AN1_LOCUS1714 – Chlorophyll a-b binding protein, chloroplastic, Arabidopsis thaliana

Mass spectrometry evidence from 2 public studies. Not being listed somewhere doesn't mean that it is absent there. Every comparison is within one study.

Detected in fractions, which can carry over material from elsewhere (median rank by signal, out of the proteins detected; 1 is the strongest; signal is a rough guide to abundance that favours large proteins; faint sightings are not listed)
  thylakoid, grana: rank 8 of 240 (1 study)
  leaf, chloroplasts: rank 33 of 1400 (1 study)
  thylakoid, stroma lamellae: rank 37 of 410 (1 study)